== Soluble proteome of unstressed Saccharomyces cerevisiae grown at 25 °C (rows 1–212 of 2125) ==

Baker's yeast was grown at 25 °C without stress and lysed. This soluble fraction is the unstressed reference. It represents mostly cytosolic proteins that stay in solution after lysis.

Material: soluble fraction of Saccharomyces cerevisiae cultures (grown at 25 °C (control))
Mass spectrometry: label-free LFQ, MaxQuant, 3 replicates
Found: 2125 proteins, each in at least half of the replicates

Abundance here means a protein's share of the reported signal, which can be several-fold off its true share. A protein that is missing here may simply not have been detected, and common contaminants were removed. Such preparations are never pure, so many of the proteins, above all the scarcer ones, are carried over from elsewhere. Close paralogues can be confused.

gene_name	protein_id	protein_name	amount (%)	usual_location
ENO2	P00925	Enolase 2	5.5	cytoplasm
PDC1	P06169	Pyruvate decarboxylase isozyme 1	4.4	cytoplasm and nucleus
TEF1	P02994	Elongation factor 1-alpha	4.2	cytoplasm and cytoskeleton
CDC19	P00549	Pyruvate kinase 1	4.2	
PGK1	P00560	Phosphoglycerate kinase	3.5	cytoplasm and mitochondrion
FBA1	P14540	Fructose-bisphosphate aldolase	3.1	
TDH3	P00359	Glyceraldehyde-3-phosphate dehydrogenase 3	2.2	cytoplasm and mitochondrion
SSB2	P40150	Ribosome-associated molecular chaperone SSB2	2.1	cytoplasm
YEF3	P16521	Elongation factor 3A	1.6	cytoplasm and cytosol
ADH1	P00330	Alcohol dehydrogenase 1	1.6	cytoplasm
PGI1	P12709	Glucose-6-phosphate isomerase	1.4	cytoplasm and cytosol
EFT1	P32324	Elongation factor 2	1.4	cytoplasm
TPI1	P00942	Triosephosphate isomerase	1.3	
SSA2	P10592	Heat shock protein SSA2	1.1	cytoplasm and secreted
AHP1	P38013	Peroxiredoxin AHP1	0.96	cytoplasm
TIF1	P10081	ATP-dependent RNA helicase eIF4A	0.93	cytoplasm
ASC1	P38011	Small ribosomal subunit protein RACK1	0.92	cytoplasm
RPL4A	P10664	Large ribosomal subunit protein uL4A	0.9	cytoplasm and nucleus
TSA1	P34760	Peroxiredoxin TSA1	0.81	cytoplasm
HSC82	P15108	ATP-dependent molecular chaperone HSC82	0.76	cytoplasm and mitochondrion
EFB1	P32471	Elongation factor 1-beta	0.69	
PSA1	P41940	Mannose-1-phosphate guanyltransferase	0.67	cytoplasm
HXK2	P04807	Hexokinase-2	0.67	
GPM1	P00950	Phosphoglycerate mutase 1	0.66	cytoplasm and mitochondrion
RPL2B/RPL2A	P0CX46	Large ribosomal subunit protein uL2B	0.65	cytoplasm
SSE1	P32589	Heat shock protein homolog SSE1	0.63	cytoplasm
ALD6	P54115	Magnesium-activated aldehyde dehydrogenase, cytosolic	0.63	cytoplasm
CYS3	P31373	Cystathionine gamma-lyase	0.61	cytoplasm
RPS2	P25443	Small ribosomal subunit protein uS5	0.6	cytoplasm and nucleus
VMA1	P17255	V-type proton ATPase catalytic subunit A	0.6	vacuole
CYS4	P32582	Cystathionine beta-synthase	0.59	
RPL5	P26321	Large ribosomal subunit protein uL18	0.57	cytoplasm and nucleus
RPS5	P26783	Small ribosomal subunit protein uS7	0.57	cytoplasm
THR4	P16120	Threonine synthase	0.56	
RPS0A	P32905	Small ribosomal subunit protein uS2A	0.54	cytoplasm
RPS3	P05750	Small ribosomal subunit protein uS3	0.52	cytoplasm
RPS22B/RPS22A	Q3E7Y3	Small ribosomal subunit protein uS8B	0.5	cytoplasm
VMA2	P16140	V-type proton ATPase subunit B	0.5	vacuole
HSP60	P19882	Heat shock protein 60, mitochondrial	0.46	mitochondrion
GND1	P38720	6-phosphogluconate dehydrogenase, decarboxylating 1	0.44	cytoplasm
FAS1	P07149	Fatty acid synthase subunit beta	0.43	
ILV5	P06168	Ketol-acid reductoisomerase, mitochondrial	0.42	mitochondrion
BMH1	P29311	Protein BMH1	0.41	
ACT1	P60010	Actin	0.4	cytoplasm and cytoskeleton
ADO1	P47143	Adenosine kinase	0.35	
RPP0	P05317	Large ribosomal subunit protein uL10	0.33	cytoplasm
SAH1	P39954	Adenosylhomocysteinase	0.33	
RPS16B/RPS16A	P0CX52	Small ribosomal subunit protein uS9B	0.31	cytoplasm
SAM1	P10659	S-adenosylmethionine synthase 1	0.31	
RPL12B/RPL12A	P0CX54	Large ribosomal subunit protein uL11B	0.3	cytoplasm
SEC53	P07283	Phosphomannomutase	0.3	cytoplasm
PFK1	P16861	ATP-dependent 6-phosphofructokinase subunit alpha	0.3	cytoplasm and mitochondrion
FAS2	P19097	Fatty acid synthase subunit alpha	0.29	
YNL134C	P53912	Uncharacterized protein YNL134C	0.29	
PAB1	P04147	Polyadenylate-binding protein, cytoplasmic and nuclear	0.29	cytoplasm and nucleus
TDH2	P00358	Glyceraldehyde-3-phosphate dehydrogenase 2	0.28	cytoplasm
ADE6	P38972	Phosphoribosylformylglycinamidine synthase	0.28	cytoplasm
URA2	P07259	Multifunctional protein URA2	0.28	cytoplasm
ACC1	Q00955	Acetyl-CoA carboxylase	0.28	cytoplasm and endoplasmic reticulum
PDI1	P17967	Protein disulfide-isomerase	0.28	endoplasmic reticulum
ATP2	P00830	ATP synthase subunit beta, mitochondrial	0.27	mitochondrion
VAS1	P07806	Valine--tRNA ligase, mitochondrial	0.27	cytoplasm and mitochondrion
TRR1	P29509	Thioredoxin reductase 1	0.27	cytoplasm and mitochondrion
YHB1	P39676	Flavohemoprotein	0.27	cytoplasm
RPS1A	P33442	Small ribosomal subunit protein eS1A	0.27	cytoplasm
HYP2	P23301	Eukaryotic translation initiation factor 5A-1	0.26	cytoplasm
SUB2	Q07478	ATP-dependent RNA helicase SUB2	0.26	nucleus
SSC1	P0CS90	Import motor subunit, mitochondrial	0.26	mitochondrion
CPR1	P14832	Peptidyl-prolyl cis-trans isomerase	0.26	cytoplasm and nucleus
ADE57	P07244	Bifunctional purine biosynthetic protein ADE5,7	0.26	cytoplasm
ERG13	P54839	Hydroxymethylglutaryl-CoA synthase	0.24	
ILS1	P09436	Isoleucine--tRNA ligase, cytoplasmic	0.24	cytoplasm
SSZ1	P38788	Ribosome-associated complex subunit SSZ1	0.24	cytoplasm
ENO1	P00924	Enolase 1	0.24	cytoplasm
TRP5	P00931	Tryptophan synthase	0.23	
HOM6	P31116	Homoserine dehydrogenase	0.22	
CDC60	P26637	Leucine--tRNA ligase, cytoplasmic	0.22	cytoplasm
IMD3	P50095	Inosine-5'-monophosphate dehydrogenase 3	0.22	cytoplasm
TAL1	P15019	Transaldolase	0.22	
RPL30	P14120	Large ribosomal subunit protein eL30	0.22	cytoplasm
RPL13B/RPL13A	P40212	Large ribosomal subunit protein eL13B	0.22	cytoplasm
ADE3	P07245	C-1-tetrahydrofolate synthase, cytoplasmic	0.22	cytoplasm and nucleus
CDC48	P25694	Cell division control protein 48	0.22	microsome and endoplasmic reticulum
RPS7A	P26786	Small ribosomal subunit protein eS7A	0.21	cytoplasm and nucleus
ASN2	P49090	Asparagine synthetase [glutamine-hydrolyzing] 2	0.21	
TKL1	P23254	Transketolase 1	0.21	
FRD1	P32614	Fumarate reductase 1	0.21	cytoplasm
HTB2/HTB1	P02294	Histone H2B.2	0.21	nucleus and chromosome
RPL10	P41805	Large ribosomal subunit protein uL16	0.21	cytoplasm
IPP1	P00817	Inorganic pyrophosphatase	0.21	cytoplasm
ADE17	P38009	Bifunctional purine biosynthesis protein ADE17	0.2	cytoplasm and cytosol
GPP1	P41277	Glycerol-1-phosphate phosphohydrolase 1	0.2	cytoplasm and nucleus
RPL8B	P29453	Large ribosomal subunit protein eL8B	0.2	cytoplasm
TEF4	P36008	Elongation factor 1-gamma 2	0.2	cytoplasm
KRS1	P15180	Lysine--tRNA ligase, cytoplasmic	0.19	cytoplasm
KAP123	P40069	Importin subunit beta-4	0.19	cytoplasm and nucleus
URA1	P28272	Dihydroorotate dehydrogenase (fumarate)	0.18	cytoplasm
RPL31B/RPL31A	P0C2H9	Large ribosomal subunit protein eL31B	0.18	cytoplasm
OLA1	P38219	Obg-like ATPase 1	0.18	cytoplasm
ERG10	P41338	Acetyl-CoA acetyltransferase	0.18	cytoplasm and cytosol
FRS2	P15625	Phenylalanine--tRNA ligase alpha subunit	0.18	cytoplasm
COF1	Q03048	Cofilin	0.18	cytoplasm and cytoskeleton
BAT2	P47176	Branched-chain-amino-acid aminotransferase, cytosolic	0.18	cytoplasm
RPS8B/RPS8A	P0CX40	Small ribosomal subunit protein eS8B	0.17	cytoplasm
UBA1	P22515	Ubiquitin-activating enzyme E1 1	0.17	cytoplasm and nucleus
STM1	P39015	Suppressor protein STM1	0.17	cytoplasm and nucleus
ALA1	P40825	Alanine--tRNA ligase, mitochondrial	0.17	cytoplasm and mitochondrion
THS1	P04801	Threonine--tRNA ligase, cytoplasmic	0.16	cytoplasm
NOP56	Q12460	Nucleolar protein 56	0.16	nucleus and nucleolus
RPL15A/RPL15B	P05748	Large ribosomal subunit protein eL15A	0.16	cytoplasm
RPL17A	P05740	Large ribosomal subunit protein uL22A	0.16	cytoplasm
GFA1	P14742	Glutamine--fructose-6-phosphate aminotransferase [isomerizing]	0.16	
SHM2	P37291	Serine hydroxymethyltransferase, cytosolic	0.16	cytoplasm
LSP1	Q12230	Sphingolipid long chain base-responsive protein LSP1	0.16	cytoplasm and cell cortex
PAA1	Q12447	Polyamine N-acetyltransferase 1	0.16	cytoplasm
FRS1	P15624	Phenylalanine--tRNA ligase beta subunit	0.15	cytoplasm
CHC1	P22137	Clathrin heavy chain	0.15	cytoplasmic vesicle membrane and membrane
PFK2	P16862	ATP-dependent 6-phosphofructokinase subunit beta	0.15	cytoplasm and mitochondrion
LIA1	P47120	Deoxyhypusine hydroxylase	0.15	cytoplasm and nucleus
RPS4B/RPS4A	P0CX36	Small ribosomal subunit protein eS4B	0.15	cytoplasm
GUA1	P38625	GMP synthase [glutamine-hydrolyzing]	0.14	cytoplasm and cytosol
YDL124W	Q07551	NADPH-dependent alpha-keto amide reductase	0.14	cytoplasm and nucleus
PEP4	P07267	Saccharopepsin	0.14	vacuole
PIL1	P53252	Sphingolipid long chain base-responsive protein PIL1	0.14	lipid droplet
SES1	P07284	Serine--tRNA ligase, cytoplasmic	0.14	cytoplasm and cytosol
RNR4	P49723	Ribonucleoside-diphosphate reductase small chain 2	0.14	nucleus
GDH1	P07262	NADP-specific glutamate dehydrogenase 1	0.13	
HXK1	P04806	Hexokinase-1	0.13	
RPL3	P14126	Large ribosomal subunit protein uL3	0.13	cytoplasm
ADE13	Q05911	Adenylosuccinate lyase	0.13	
ADE12	P80210	Adenylosuccinate synthetase	0.13	cytoplasm
CBF5	P33322	H/ACA ribonucleoprotein complex subunit CBF5	0.13	nucleus and nucleolus
LYS20	P48570	Homocitrate synthase, cytosolic isozyme	0.13	cytoplasm
AAT2	P23542	Aspartate aminotransferase, cytoplasmic	0.13	cytoplasm and peroxisome
ARO4	P32449	Phospho-2-dehydro-3-deoxyheptonate aldolase, tyrosine-inhibited	0.13	
RNR2	P09938	Ribonucleoside-diphosphate reductase small chain 1	0.13	nucleus
EGD1	Q02642	Nascent polypeptide-associated complex subunit beta-1	0.13	cytoplasm and nucleus
RPP2A	P05319	Large ribosomal subunit protein P2A	0.13	cytoplasm
ASN1	P49089	Asparagine synthetase [glutamine-hydrolyzing] 1	0.13	
ARC1	P46672	tRNA-aminoacylation cofactor ARC1	0.13	cytoplasm
GLK1	P17709	Glucokinase-1	0.13	
SER1	P33330	Phosphoserine aminotransferase	0.12	
RPS23B/RPS23A	P0CX30	Small ribosomal subunit protein uS12B	0.12	cytoplasm
RPL7B	Q12213	Large ribosomal subunit protein uL30B	0.12	cytoplasm
DED1	P06634	ATP-dependent RNA helicase DED1	0.12	cytoplasm
IDH2	P28241	Isocitrate dehydrogenase [NAD] subunit 2, mitochondrial	0.12	mitochondrion
VMA5	P31412	V-type proton ATPase subunit C	0.12	vacuole
APE3	P37302	Aminopeptidase Y	0.12	vacuole
YHR020W	P38708	Putative proline--tRNA ligase YHR020W	0.12	
ACO1	P19414	Aconitate hydratase, mitochondrial	0.12	mitochondrion and cytoplasm
URA7	P28274	CTP synthase 1	0.12	
DLD3	P39976	D-2-hydroxyglutarate--pyruvate transhydrogenase DLD3	0.12	cytoplasm
YDR341C	Q05506	Arginine--tRNA ligase, cytoplasmic	0.12	cytoplasm and cytosol
GCN1	P33892	eIF-2-alpha kinase activator GCN1	0.12	cytoplasm
RNA1	P11745	Ran GTPase-activating protein 1	0.11	cytoplasm
GRS1	P38088	Glycine--tRNA ligase 1, mitochondrial	0.11	cytoplasm and mitochondrion
RPL9A	P05738	Large ribosomal subunit protein uL6A	0.11	cytoplasm
TMA19	P35691	Translationally-controlled tumor protein homolog	0.11	cytoplasm and cytoskeleton
TIF3	P34167	Eukaryotic translation initiation factor 4B	0.11	
ATP1	P07251	ATP synthase subunit alpha, mitochondrial	0.11	mitochondrion
HOM2	P13663	Aspartate-semialdehyde dehydrogenase	0.11	cytoplasm and cytosol
GUS1	P46655	Glutamate--tRNA ligase, cytoplasmic	0.11	cytoplasm and mitochondrion
ADE1	P27616	Phosphoribosylaminoimidazole-succinocarboxamide synthase	0.1	
OYE2	Q03558	NADPH dehydrogenase 2	0.1	cytoplasm and nucleus
CAR2	P07991	Ornithine aminotransferase	0.1	cytoplasm
RPS18B/RPS18A	P0CX56	Small ribosomal subunit protein uS13B	0.1	cytoplasm
MES1	P00958	Methionine--tRNA ligase, cytoplasmic	0.1	cytoplasm
ARO8	P53090	Aromatic/aminoadipate aminotransferase 1	0.1	cytoplasm
STI1	P15705	Heat shock protein STI1	0.1	cytoplasm
PMI40	P29952	Mannose-6-phosphate isomerase	0.099	cytoplasm
SSA1	P10591	Heat shock protein SSA1	0.098	cytoplasm and secreted
ARB1	P40024	ABC transporter ATP-binding protein ARB1	0.097	cytoplasm and nucleus
DYS1	P38791	Deoxyhypusine synthase	0.097	
ILV2	P07342	Acetolactate synthase catalytic subunit, mitochondrial	0.096	mitochondrion
ADH6	Q04894	NADP-dependent alcohol dehydrogenase 6	0.096	cytoplasm and nucleus
SPE3	Q12074	Spermidine synthase SPE3	0.096	
DED81	P38707	Asparagine--tRNA ligase, cytoplasmic	0.094	cytoplasm and cytosol
APA1	P16550	Protein APA1	0.091	cytoplasm and nucleus
CAM1	P29547	Elongation factor 1-gamma 1	0.09	cytoplasm and nucleus
RPS12	P48589	Small ribosomal subunit protein eS12	0.09	cytoplasm
VMA13	P41807	V-type proton ATPase subunit H	0.09	vacuole
ACS2	P52910	Acetyl-coenzyme A synthetase 2	0.09	cytoplasm and nucleus
RPP2B	P02400	Large ribosomal subunit protein P2B	0.089	cytoplasm
YPR1	Q12458	Aldehyde reductase YPR1	0.089	cytoplasm
SUP45	P12385	Eukaryotic peptide chain release factor subunit 1	0.088	cytoplasm
SOD1	P00445	Superoxide dismutase [Cu-Zn]	0.088	cytoplasm and mitochondrion
SAM4	Q08985	Homocysteine S-methyltransferase 2	0.087	cytoplasm and nucleus
GLY1	P37303	Low specificity L-threonine aldolase	0.087	
GLT1	Q12680	Glutamate synthase [NADH]	0.086	
HTS1	P07263	Histidine--tRNA ligase, mitochondrial	0.086	cytoplasm and mitochondrion
SAC6	P32599	Fimbrin	0.086	
HIS4	P00815	Histidine biosynthesis trifunctional protein	0.085	
SBP1	P10080	Single-stranded nucleic acid-binding protein	0.085	cytoplasm and nucleus
GLR1	P41921	Glutathione reductase	0.084	cytoplasm and nucleus
ARO2	P28777	Chorismate synthase ARO2	0.084	
NSR1	P27476	Nuclear localization sequence-binding protein	0.083	nucleus and nucleolus
DUG1	P43616	Cys-Gly metallodipeptidase DUG1	0.083	cytoplasm and mitochondrion
PRO2	P54885	Gamma-glutamyl phosphate reductase	0.082	
HIS7	P33734	Imidazole glycerol phosphate synthase hisHF	0.081	
MET6	P05694	5-methyltetrahydropteroyltriglutamate--homocysteine methyltransferase	0.081	
RPL25	P04456	Large ribosomal subunit protein uL23	0.08	cytoplasm
ILV3	P39522	Dihydroxy-acid dehydratase, mitochondrial	0.08	mitochondrion
RPL14B	P38754	Large ribosomal subunit protein eL14B	0.08	cytoplasm
SCP160	P06105	Protein SCP160	0.08	endoplasmic reticulum and nucleus
HHF1	P02309	Histone H4	0.078	nucleus and chromosome
TY1B-LR3	P0C2I6	Transposon Ty1-LR3 Gag-Pol polyprotein	0.078	cytoplasm and nucleus
APE2	P32454	Aminopeptidase 2, mitochondrial	0.077	periplasm and cytoplasm
RPL20B/RPL20A	P0CX24	Large ribosomal subunit protein eL20B	0.076	cytoplasm
SSB1	P11484	Ribosome-associated molecular chaperone SSB1	0.076	cytoplasm
LPD1	P09624	Dihydrolipoyl dehydrogenase, mitochondrial	0.076	mitochondrion
LEU1	P07264	3-isopropylmalate dehydratase	0.075	
YLR179C	Q06252	Uncharacterized protein YLR179C	0.075	

Glycolytic and fermentative enzymes dominate (ENO2, PDC1, CDC19, PGK1, FBA1, TDH3, ADH1), as expected for fermenting yeast. Translation elongation factors, chaperones such as SSB2, SSA2 and HSC82, and the peroxiredoxins AHP1 and TSA1 are also abundant.